HBA (Hemoglobin subunit alpha), Macaca mulatta

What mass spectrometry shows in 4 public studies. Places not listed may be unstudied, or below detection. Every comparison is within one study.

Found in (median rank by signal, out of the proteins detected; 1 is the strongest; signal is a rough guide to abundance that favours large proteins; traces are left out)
- lung	#2 of 6200 (1 study)
- femoral vein	#2 of 3300 (1 study)
- carotid artery	#4 of 4500 (1 study)
- pituitary gland	#8 of 7200 (1 study)
- aortic arch	#8 of 4800 (1 study)
- thymus	#11 of 6800 (1 study)
- heart	#12 of 3300 (1 study)
- ovary	#20 of 4400 (1 study)
- primary visual cortex	#13 of 1200 (1 study)
- skeletal muscle	#46 of 2000 (1 study)
- femoral artery	#120 of 3500 (1 study)
- adrenal gland	#310 of 7100 (1 study)
- duodenum	#290 of 5900 (1 study)
- uterus	#280 of 4800 (1 study)
- fallopian tube	#480 of 6400 (1 study)
- cerebrospinal fluid	#160 of 750 (1 study)
- liver	#450 of 4900 (1 study)
- spleen	#780 of 6400 (1 study)
- ileocecum	#730 of 5300 (1 study)
- hypothalamus	#1000 of 6100 (1 study)
- kidney	#1100 of 5900 (1 study)

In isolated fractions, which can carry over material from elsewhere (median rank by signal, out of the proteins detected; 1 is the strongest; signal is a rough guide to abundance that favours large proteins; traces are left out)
- amniotic fluid, depleted of abundant proteins	#240 of 1300 (1 study)

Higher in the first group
- ovary of female rhesus macaques; elderly (23-27 years) vs juvenile (3 years): 12x (n=4)